## ADAR (Adenosine deaminase RNA specific), Chlorocebus sabaeus

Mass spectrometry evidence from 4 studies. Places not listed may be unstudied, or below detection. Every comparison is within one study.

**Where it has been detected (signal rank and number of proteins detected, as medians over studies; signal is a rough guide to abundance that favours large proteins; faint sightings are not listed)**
Vero E6 cells (Chlorocebus sabaeus with Severe acute respiratory syndrome coronavirus 2) [no. 750 of 4400 (3 studies, 260 to 820)]
Vero E6 cells [no. 930 of 5100 (2 studies, 260 to 1600)]
COS-7 cells [no. 1700 of 7900 (1 study)]